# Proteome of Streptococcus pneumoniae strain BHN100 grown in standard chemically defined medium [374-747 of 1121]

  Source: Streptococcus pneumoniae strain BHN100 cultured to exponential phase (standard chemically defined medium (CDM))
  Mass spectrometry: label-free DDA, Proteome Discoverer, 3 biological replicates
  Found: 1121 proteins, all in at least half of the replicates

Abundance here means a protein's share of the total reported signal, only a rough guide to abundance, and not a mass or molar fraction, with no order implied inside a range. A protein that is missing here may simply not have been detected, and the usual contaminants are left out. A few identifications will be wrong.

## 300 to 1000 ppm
Id	Protein id	Description
accA	Q9FBB7	Acetyl-coenzyme A carboxylase carboxyl transferase subunit alpha
adhE	A0A0H2URT2	Aldehyde-alcohol dehydrogenase
carB	Q97QE4	Carbamoyl phosphate synthase large chain
ciaR	P0A4H7	Transcriptional regulatory protein CiaR
cmk	Q97PK6	Cytidylate kinase
dnaJ	P95830	Chaperone protein DnaJ
fabZ	P59201	3-hydroxyacyl-[acyl-carrier-protein] dehydratase FabZ
guaC	Q97QG5	GMP reductase
hprK	Q97Q18	HPr kinase/phosphorylase
lacD	Q97QL3	Tagatose 1,6-diphosphate aldolase
malR	P0A4T1	HTH-type transcriptional regulator MalR
parC	P72525	DNA topoisomerase 4 subunit A
pbpX	P14677	Penicillin-binding protein 2x
rex	Q97QV8	Redox-sensing transcriptional repressor Rex
rimM	Q97RM5	Ribosome maturation factor RimM
rsfS	Q97P97	Ribosomal silencing factor RsfS
sp_0053	sp_0053	phosphoribosylaminoimidazole carboxylase catalytic subunit
SP_0150	sp_0150	Peptidase, M20/M25/M40 family
SP_0192	Q97SX1	UPF0297 protein SP_0192
sp_0230	sp_0230	preprotein translocase subunit SecY
SP_0286	sp_0286	Cof family protein
sp_0357	sp_0357	UDP-N-acetylglucosamine-2-epimerase
sp_0423	sp_0423	acetyl-CoA carboxylase biotin carboxyl carrier protein subunit (EC:6.4.1.2)
SP_0434	sp_0434	General stress protein, Gls24 family
sp_0509	sp_0509	type I restriction-modification system, M subunit
SP_0520	sp_0520	Uncharacterized protein
SP_0549	sp_0549	Aminoglycoside phosphotransferase domain-containing protein
sp_0736	sp_0736	mannose-6-phosphate isomerase
SP_0771	sp_0771	cyclophilin type peptidyl-prolyl cis-trans isomerase
SP_0786	sp_0786	ABC transporter ATP-binding protein
SP_0787	sp_0787	ABC transporter, permease protein
SP_0831	sp_0831	purine nucleoside phosphorylase (EC:2.4.2.1)
SP_0886	sp_0886	type I restriction-modification system, M subunit
sp_0893	sp_0893	transcriptional repressor
SP_0901	sp_0901	Uncharacterized protein
SP_1025	sp_1025	Nucleoid-associated bacterial family protein
SP_1069	sp_1069	ABC transporter substrate-binding protein
SP_1110	sp_1110	bifunctional riboflavin kinase/FMN adenylyltransferase (EC:2.7.1.26 2.7.7.2)
sp_1123	sp_1123	glycogen biosynthesis protein GlgD
sp_1182	sp_1182	lactose phosphotransferase system repressor
SP_1245	sp_1245	Cof family protein
SP_1298	sp_1298	DHH subfamily 1 protein
SP_1491	sp_1491	glycerol uptake facilitator protein
SP_1553	sp_1553	ABC transporter ATP-binding protein
SP_1674	sp_1674	phosphosugar-binding transcriptional regulator
SP_1717	sp_1717	ABC transporter ATP-binding protein
sp_1727	sp_1727	hydroxymethylglutaryl-CoA synthase
SP_1749	sp_1749	GTP-binding protein YqeH
SP_1780	sp_1780	oligoendopeptidase F
SP_1802	sp_1802	Alkaline shock response membrane anchor protein AmaP
SP_1879	sp_1879	Phosphoesterase
SP_1942	sp_1942	transcriptional regulator
sp_1980	sp_1980	cmp-binding-factor 1
SP_1997	sp_1997	Cof family protein
sp_2056	sp_2056	N-acetylglucosamine-6-phosphate deacetylase
SP_2132	sp_2132	Band 7 domain-containing protein
SP_2189	sp_2189	NifR3 family TIM-barrel protein
SP_2205	sp_2205	DHH subfamily 1 protein
sp_2210	sp_2210	cysteine synthase
SP_2223	sp_2223	Transcriptional regulator
sp_x734	sp_x734	anotationx734
thiI	Q97RE1	Probable tRNA sulfurtransferase
uppS	Q97SR4	Isoprenyl transferase

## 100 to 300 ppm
Gene or accession	Accession	Protein
adcA	O05703	Zinc-binding lipoprotein AdcA
atpC	P63667	ATP synthase epsilon chain
atpH	P0A2Z4	ATP synthase subunit delta
carA	P63733	Carbamoyl phosphate synthase small chain
cinA	P54184	Putative competence-damage inducible protein
cysS	Q97S25	Cysteine--tRNA ligase
dexB	Q54796	Glucan 1,6-alpha-glucosidase
dltA	P0A398	D-alanine--D-alanyl carrier protein ligase
ENSEMBL:ENSBTAP00000025008	ENSEMBL:ENSBTAP00000025008	(Bos taurus) hypothetical protein
exp5	P35595	PTS system glucose-specific EIICBA component
exp7	P35597	Probable cation-transporting ATPase exp7
exp8	P35598	Putative ABC transporter ATP-binding protein exp8
fabH	P0A3C5	Beta-ketoacyl-[acyl-carrier-protein] synthase III
fructokinase	sp_1721	
ftsK	P64166	DNA translocase FtsK
gatC	Q97SE5	Glutamyl-tRNA(Gln) amidotransferase subunit C
hexB	P0A3R1	DNA mismatch repair protein HexB
hydrolase	sp_1991	namex1989
infA	P65121	Translation initiation factor IF-1
khpA	A0A0H2UPF7	RNA-binding protein KhpA
lacG2	Q97QL9	6-phospho-beta-galactosidase 2
luxS	P65334	S-ribosylhomocysteine lyase
lysozyme	sp_1573	
malP	P29849	Maltodextrin phosphorylase
mecA	Q97Q68	Adapter protein MecA
mnmA	Q97T38	tRNA-specific 2-thiouridylase MnmA
murE	Q97PS1	UDP-N-acetylmuramoyl-L-alanyl-D-glutamate--L-lysine ligase
murG	P0CB60	UDP-N-acetylglucosamine--N-acetylmuramyl-(pentapeptide) pyrophosphoryl-undecaprenol N-acetylglucosamine transferase
nadE	P65508	NH(3)-dependent NAD(+) synthetase
nagB	Q97Q16	Glucosamine-6-phosphate deaminase
nusB	P65582	Transcription antitermination protein NusB
pcsB	A0A0H2US70	Peptidoglycan hydrolase PcsB
pdxS	Q97PX2	Pyridoxal 5'-phosphate synthase subunit PdxS
penA	P0A3M5	Penicillin-binding protein 2B
prmA	Q97P62	Ribosomal protein L11 methyltransferase
proA	Q97R94	Gamma-glutamyl phosphate reductase
proB	Q97R95	Glutamate 5-kinase
purM	Q97TA2	Phosphoribosylformylglycinamidine cyclo-ligase
pyrB	Q97QE2	Aspartate carbamoyltransferase catalytic subunit
pyrC	Q97QN4	Dihydroorotase
pyrE	P0CB78	Orotate phosphoribosyltransferase
pyrR	P65946	Bifunctional protein PyrR
queA	Q97Q15	S-adenosylmethionine:tRNA ribosyltransferase-isomerase
rbfA	Q97S56	Ribosome-binding factor A
rimP	Q97S61	Ribosome maturation factor RimP
rnz	Q97RW2	Ribonuclease Z
rpoZ	P66730	DNA-directed RNA polymerase subunit omega
rsmA	Q97NN5	Ribosomal RNA small subunit methyltransferase A
rsmG	Q97QD4	Ribosomal RNA small subunit methyltransferase G
rsmH	P0CB58	Ribosomal RNA small subunit methyltransferase H
ruvA	Q97SY4	Holliday junction branch migration complex subunit RuvA
SP_0024	sp_0024	carbonic anhydrase
SP_0033	sp_0033	CoA-binding domain-containing protein
SP_0034	Q97TA9	UPF0324 membrane protein SP_0034
sp_0038	sp_0038	acyl carrier protein
sp_0046	sp_0046	amidophosphoribosyltransferase (EC:2.4.2.14)
sp_0054	sp_0054	phosphoribosylaminoimidazole carboxylase ATPase subunit (EC:4.1.1.21)
SP_0075	sp_0075	phosphorylase Pnp/Udp family protein
SP_0097	sp_0097	conserved_domain_protein
SP_0158	Q97T03	Putative NrdI-like protein
SP_0159	sp_0159	Nramp family metal ion transporter
SP_0182	sp_0182	methylcrotonoyl-CoA carboxylase
SP_0185	sp_0185	magnesium transporter CorA family protein
SP_0204	sp_0204	acetyltransferase
SP_0251	sp_0251	formate acetyltransferase
SP_0267	sp_0267	Oxidoreductase
sp_0346	sp_0346	capsular polysaccharide biosynthesis protein Cps4A
SP_0373	sp_0373	THUMP domain-containing protein
sp_0374	sp_0374	Mid-cell-anchor protein
SP_0404	sp_0404	cell division protein ZapA
SP_0408	sp_0408	sodium:alanine symporter family protein
SP_0452	sp_0452	amino acid ABC transporter ATP-binding protein
SP_0480	sp_0480	potassium transporter peripheral membrane protein
SP_0501	sp_0501	MerR family transcriptional regulator
SP_0521	sp_0521	HIT family protein
SP_0554	sp_0554	YlxR domain-containing protein
SP_0564	sp_0564	Helicase
sp_0578	sp_0578	6-phospho-beta-glucosidase
SP_0590	sp_0590	acetyltransferase
sp_0611	sp_0611	single-stranded-DNA-specific exonuclease RecJ
sp_0615	sp_0615	beta-lactam resistance factor
sp_0616	sp_0616	beta-lactam resistance factor
sp_0626	sp_0626	branched-chain amino acid transport system II carrier protein
SP_0629	sp_0629	L,D-Carboxypeptidase
SP_0641	sp_0641	serine protease
sp_0648	sp_0648	beta-galactosidase
sp_0672	sp_0672	GTP-binding protein HflX
SP_0676	sp_0676	transcriptional regulator
sp_0726	sp_0726	phosphomethylpyrimidine kinase (EC:2.7.4.7)
SP_0729	sp_0729	cation transporter E1-E2 family ATPase
SP_0744	sp_0744	cytidine and deoxycytidylate deaminase
sp_0752	sp_0752	branched-chain amino acid ABC transporter ATP-binding protein
sp_0753	sp_0753	branched-chain amino acid ABC transporter ATP-binding protein
SP_0754	sp_0754	acetoin utilization protein AcuB
SP_0782	sp_0782	Transcriptional coactivator p15 (PC4) C-terminal domain-containing protein
SP_0801	sp_0801	Peptidase, U32 family
sp_0802	sp_0802	bifunctional ATP-dependent DNA helicase/DNA polymerase III subunit epsilon
SP_0804	sp_0804	4-methyl-5(b-hydroxyethyl)-thiazole monophosphate biosynthesis protein
SP_0816	sp_0816	Uncharacterized protein
SP_0822	sp_0822	Uncharacterized protein
sp_0835	sp_0835	purine nucleoside phosphorylase
SP_0858	sp_0858	Membrane protein
SP_0859	sp_0859	Membrane protein
sp_0865	sp_0865	DNA polymerase III subunits gamma and tau (EC:2.7.7.7)
sp_0872	sp_0872	D-alanyl-D-alanine carboxypeptidase
SP_0877	sp_0877	PTS system fructose specific transporter subunit IIABC
SP_0880	sp_0880	class-V aminotransferase
SP_0892	sp_0892	type I restriction-modification system, R subunit
SP_0913	sp_0913	ABC transporter permease
SP_0922	sp_0922	carbon-nitrogen hydrolase
SP_0927	sp_0927	LysR family transcriptional regulator
sp_0929	sp_0929	ribosomal large subunit pseudouridine synthase D
sp_0938	sp_0938	tetrapyrrole methylase
SP_0948	sp_0948	PhoH family protein
sp_0966	sp_0966	adherence and virulence protein A
sp_0975	sp_0975	VacB/Rnb family exoribonuclease
SP_0985	sp_0985	regulatory protein
SP_0989	sp_0989	MutT/nudix family protein
SP_0990	sp_0990	Foldase
SP_0992	sp_0992	Regulator of chromosome segregation-like C-terminal domain-containing protein
SP_0993	sp_0993	DNA polymerase III subunit epsilon
SP_1000	sp_1000	surface-exposed thioredoxin-family lipoprotein 2
SP_1003	sp_1003	Pneumococcal histidine triad protein B
SP_1017	P67530	Probable tautomerase SP_1017
SP_1027	sp_1027	Extracellular protein
SP_1029	Q97R12	Uncharacterized RNA methyltransferase SP_1029
SP_1083	sp_1083	CBS domain-containing protein
SP_1089	sp_1089	glutamine amidotransferase
SP_1112	Q97QT7	DegV domain-containing protein SP_1112
SP_1114	sp_1114	ABC transporter ATP-binding protein
SP_1162	sp_1162	dihydrolipoamide acetyltransferase
SP_1163	sp_1163	acetoin dehydrogenase, E1 component subunit beta
SP_1164	sp_1164	acetoin dehydrogenase, E1 component subunit alpha
SP_1171	sp_1171	HAD superfamily hydrolase
sp_1203	sp_1203	transcriptional repressor
SP_1213	sp_1213	Conserved domain protein
sp_1247	sp_1247	Chromosome partition protein smc
SP_1250	sp_1250	Conserved domain protein
sp_1263	sp_1263	DNA topoisomerase I (EC:5.99.1.2)
sp_1270	sp_1270	zinc-containing alcohol dehydrogenase
SP_1280	sp_1280	Uncharacterized protein
sp_1373	sp_1373	prephenate dehydrogenase (EC:1.3.1.12)
SP_1384	sp_1384	UDP-N-acetylenolpyruvoylglucosamine reductase
SP_1393	sp_1393	HTH gntR-type domain-containing protein
SP_1402	sp_1402	NOL1/NOP2/sun family protein
SP_1410	sp_1410	Exported hydrophilic protein
sp_1449	sp_1449	C3-degrading proteinase
SP_1457	sp_1457	spoU rRNA methylase
SP_1460	sp_1460	amino acid ABC transporter ATP-binding protein
SP_1461	sp_1461	amino acid ABC transporter permease
SP_1464	sp_1464	acetyltransferase
SP_1465	sp_1465	BS_ykrK family protein
SP_1472	sp_1472	oxidoreductase
SP_1473	Q97PW7	UPF0291 protein SP_1473
SP_1482	sp_1482	Gfo/Idh/MocA family oxidoreductase
SP_1504	sp_1504	TPR domain protein
SP_1505	sp_1505	Membrane protein
SP_1506	sp_1506	6 phosphogluconolactonase
SP_1550	sp_1550	glutathione S-transferase
SP_1557	Q97PP6	DegV domain-containing protein SP_1557
SP_1560	sp_1560	Lipoprotein
sp_1561	sp_1561	hypothetical protein
SP_1563	Q97PP0	Ferredoxin--NADP reductase
SP_1572	sp_1572	non-heme iron-containing ferritin
sp_1589	sp_1589	hypothetical protein
SP_1598	sp_1598	phosphomethylpyrimidine kinase (EC:2.7.4.7)
SP_1624	sp_1624	acyltransferase
sp_1665	sp_1665	hypothetical protein
sp_1670	sp_1670	UDP-N-acetylmuramoylalanyl-D-glutamyl-2,6-diaminopimelate--D-alanyl-D-alanyl ligase
SP_1676	sp_1676	N-acetylneuraminate lyase
SP_1683	sp_1683	sugar ABC transporter substrate-binding protein
sp_1711	sp_1711	primosomal protein DnaI
SP_1714	sp_1714	GntR family transcriptional regulator
SP_1716	sp_1716	ABC-2 type transporter transmembrane domain-containing protein
SP_1745	sp_1745	isochorismatase
SP_1746	sp_1746	bis(5'-nucleosyl)-tetraphosphatase (symmetrical)
SP_1748	sp_1748	CRM domain-containing protein
SP_1750	sp_1750	Hydrolase, haloacid dehalogenase-like family
SP_1752	sp_1752	mechanosensitive ion channel MscS
SP_1790	sp_1790	recombination factor protein RarA
sp_1816	sp_1816	anthranilate synthase component II (EC:4.1.3.27)
sp_1860	sp_1860	choline transporter
SP_1863	sp_1863	MarR family transcriptional regulator
SP_1871	sp_1871	iron-compound ABC transporter ATP-binding protein
SP_1878	sp_1878	CBS_domain_protein
sp_1900	sp_1900	biotin--protein ligase (EC:6.3.4.15)
SP_1924	sp_1924	Uncharacterized protein
SP_1925	sp_1925	Uncharacterized protein
SP_1943	sp_1943	acetyltransferase
SP_1944	sp_1944	tRNA threonylcarbamoyladenosine biosynthesis protein TsaE
SP_1963	sp_1963	CBS domain protein
sp_1981	sp_1981	competenceinduced_protein_Ccs5
SP_1996	sp_1996	universal stress protein
SP_1998	sp_1998	L-asparaginase
sp_2010	sp_2010	penicillin-binding protein 2A
SP_2028	sp_2028	phosphotyrosine protein phosphatase
SP_2064	sp_2064	HAD superfamily hydrolase
SP_2082	sp_2082	response regulator
sp_2099	sp_2099	penicillin-binding protein 1B
SP_2101	sp_2101	cation transporter E1-E2 family ATPase
sp_2195	sp_2195	CtsR family transcriptional regulator
sp_2203	sp_2203	replicative DNA helicase
sp_2218	sp_2218	rod shape-determining protein MreC
sp_2219	sp_2219	hypothetical protein
sp_2235	sp_2235	response regulator ComE
sulA	P05382	Dihydropteroate synthase
thiM1	Q97RS6	Hydroxyethylthiazole kinase 1
thrB	P0A3L7	Homoserine kinase
thyA	P67049	Thymidylate synthase
trmB	P67506	tRNA (guanine-N(7)-)-methyltransferase
trpA	Q97P33	Tryptophan synthase alpha chain
trpD	P66999	Anthranilate phosphoribosyltransferase
tsaD	Q97T27	tRNA N6-adenosine threonylcarbamoyltransferase
uppP	P60934	Undecaprenyl-diphosphatase
uvrA	P63384	UvrABC system protein A
uvrB	Q54986	UvrABC system protein B
walR	A0A0H2UQ68	Transcriptional regulatory protein WalR
ybeY	Q97R63	Endoribonuclease YbeY
yidC1	Q97NP5	Membrane protein insertase YidC 1

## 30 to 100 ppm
Id	Accession	Description
alr	P0A2W8	Alanine racemase
cca	Q97PP9	CCA-adding enzyme
dhfR	Q54801	Dihydrofolate reductase
folD	Q97RI9	Bifunctional protein FolD
glgA	Q97QS5	Glycogen synthase
H-INV:HIT000015463	H-INV:HIT000015463	
H-INV:HIT000292931	H-INV:HIT000292931	
helicase	sp_0401	namex398
iga	Q97QP7	Immunoglobulin A1 protease
lacB	Q97QL1	Galactose-6-phosphate isomerase subunit LacB
malQ	P0A3Q0	4-alpha-glucanotransferase
mutM	Q97R61	Formamidopyrimidine-DNA glycosylase
nrdR	P67318	Transcriptional repressor NrdR
psaA	P0A4G2	Manganese ABC transporter substrate-binding lipoprotein PsaA
pth	Q97TD1	Peptidyl-tRNA hydrolase
recG	Q54900	ATP-dependent DNA helicase RecG
rnc	Q97QG6	Ribonuclease 3
rpiA	Q97RI7	Ribose-5-phosphate isomerase A
ruvB	Q97SR6	Holliday junction branch migration complex subunit RuvB
sepF	P0CB77	Cell division protein SepF
smpB	Q97R56	SsrA-binding protein
speE	P66835	Polyamine aminopropyltransferase
spuA	A0A0H2UNG0	Pullulanase A
SP_0021	sp_0021	deoxyuridine 5'-triphosphate nucleotidohydrolase (EC:3.6.1.23)
SP_0157	sp_0157	Uncharacterized protein
SP_0184	sp_0184	Uncharacterized protein
SP_0191	sp_0191	SP-0191-like C-terminal domain-containing protein
SP_0247	sp_0247	transcriptional regulator
SP_0255	sp_0255	acetyltransferase
sp_0290	sp_0290	dihydrofolate synthetase
SP_0376	sp_0376	DNA-binding response regulator ritR
sp_0382	sp_0382	diphosphomevalonate decarboxylase
sp_0446	sp_0446	acetolactate synthase 3 regulatory subunit (EC:2.2.1.6)
SP_0454	sp_0454	Threonine dehydratase
SP_0479	sp_0479	Trk family potassium uptake protein
sp_0510	sp_0510	type I restriction-modification system, R subunit
SP_0522	sp_0522	ABC transporter ATP-binding protein
sp_0526	sp_0526	response regulator BlpR
sp_0527	sp_0527	sensor histidine kinase BlpH
SP_0563	sp_0563	Aldose 1-epimerase
sp_0603	sp_0603	DNA-binding response regulator VncR
SP_0646	sp_0646	PTS system transporter subunit IIB
SP_0665	sp_0665	chorismate binding protein
SP_0741	sp_0741	Pyridine nucleotide-disulphide oxidoreductase
SP_0791	sp_0791	aldo/keto reductase
SP_0794	sp_0794	MutT/nudix family protein
SP_0847	sp_0847	sugar ABC transporter permease
SP_0869	sp_0869	class-V aminotransferase
SP_0899	sp_0899	DUF4300 domain-containing protein
SP_0974	sp_0974	preprotein translocase subunit SecG
SP_0984	sp_0984	phosphoglycerate mutase
SP_1071	sp_1071	ABC transporter ATP-binding protein
sp_1075	sp_1075	glycosyl transferase CpoA
SP_1076	sp_1076	group 1 glycosyl transferase
SP_1094	sp_1094	class-V aminotransferase
SP_1170	sp_1170	Uncharacterized protein
SP_1201	sp_1201	serine/threonine protein phosphatase
SP_1230	sp_1230	phosphopantothenate--cysteine ligase
SP_1231	sp_1231	phosphopantothenoylcysteine decarboxylase (EC:4.1.1.36)
SP_1290	sp_1290	HD domain-containing protein
SP_1366	sp_1366	group 1 glycosyl transferase
sp_1369	sp_1369	prephenate dehydratase (EC:4.2.1.51)
SP_1398	sp_1398	phosphate ABC transporter permease
SP_1399	sp_1399	phosphate ABC transporter permease
SP_1429	sp_1429	U32 family peptidase
SP_1446	sp_1446	GntR family transcriptional regulator
SP_1471	sp_1471	oxidoreductase
sp_1479	sp_1479	peptidoglycan N-acetylglucosamine deacetylase A
SP_1483	sp_1483	DEAD/DEAH box helicase
SP_1525	sp_1525	cystathionine gamma-synthase (EC:2.5.1.48)
SP_1536	sp_1536	Methyltransferase small domain-containing protein
SP_1565	Q97PN8	Putative gluconeogenesis factor
SP_1610	sp_1610	SAM-dependent methyltransferase
SP_1636	sp_1636	Rrf2 family protein
SP_1799	sp_1799	LacI family transcriptional regulator
sp_1817	sp_1817	anthranilate synthase component I
SP_1840	sp_1840	ABC transporter ATP-binding protein/permease
SP_1855	sp_1855	zinc-containing alcohol dehydrogenase
SP_1903	Q97NV6	Nucleoside triphosphate/diphosphate phosphatase
SP_1973	sp_1973	spoU rRNA methylase
sp_1983	sp_1983	ribulose-phosphate 3-epimerase
SP_2057	sp_2057	Acyltransferase family (attenuator of drug resistance)
sp_2172	sp_2172	adc operon repressor AdcR
sp_2173	sp_2173	dltD protein
sp_2190	sp_2190	choline binding protein A
SP_2191	sp_2191	Isoprenylcysteine carboxyl methyltransferase (ICMT) family protein
SP_2202	sp_2202	PF06257 family protein
SP_2209	sp_2209	Xaa-Pro dipeptidase
SP_2224	sp_2224	M16 family peptidase
thioredoxin	sp_1911	namex1910
tmk	Q97R91	Thymidylate kinase
yabA	Q97R89	Replication initiation control protein YabA